## Uncharacterized protein (Amuc_2153) in Akkermansia muciniphila [B2UPT3]

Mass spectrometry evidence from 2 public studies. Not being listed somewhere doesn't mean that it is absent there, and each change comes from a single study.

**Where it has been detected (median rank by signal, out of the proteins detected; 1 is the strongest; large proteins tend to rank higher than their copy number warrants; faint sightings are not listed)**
- cultured cells [no. 980 of 1500 (1 study)]

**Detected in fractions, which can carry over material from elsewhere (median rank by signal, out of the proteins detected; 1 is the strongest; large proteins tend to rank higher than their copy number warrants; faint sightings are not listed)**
- cultured cells, extracellular vesicles [no. 210 of 1200 (1 study)]

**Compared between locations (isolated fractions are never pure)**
- extracellular vesicles vs EV-free supernatant, in secreted fractions of Akkermansia muciniphila culture medium: 4× higher (n=3)